Title: SEH1L (SEH1 like nucleoporin) in Gallus gallus [A0A8V0X4F6]

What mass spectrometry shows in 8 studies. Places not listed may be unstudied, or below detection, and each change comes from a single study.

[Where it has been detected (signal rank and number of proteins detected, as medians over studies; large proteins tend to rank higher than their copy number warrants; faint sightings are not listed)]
bursa of Fabricius (Gallus gallus with Reticuloendotheliosis virus) — rank 1000 of 5600 (1 study)
DT40 cells — rank 1400 of 5100 (2 studies, 1300 to 1500)
midbrain — rank 1600 of 5800 (1 study)
chondrogenic micromass culture — rank 2300 of 5900 (1 study)
brain — rank 3200 of 6300 (1 study)
liver — rank 3100 of 5300 (1 study)

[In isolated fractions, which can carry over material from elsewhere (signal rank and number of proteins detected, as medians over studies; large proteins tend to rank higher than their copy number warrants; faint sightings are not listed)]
DT40 cells, chromatin — rank 560 of 4200 (1 study)

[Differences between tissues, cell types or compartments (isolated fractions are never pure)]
migrasomes (collagen) vs cell body [Gallus gallus embryo cells]: 1.5× lower (n=3)
migrasomes (trypsin) vs cell body [Gallus gallus embryo cells]: 1.6× lower (n=2)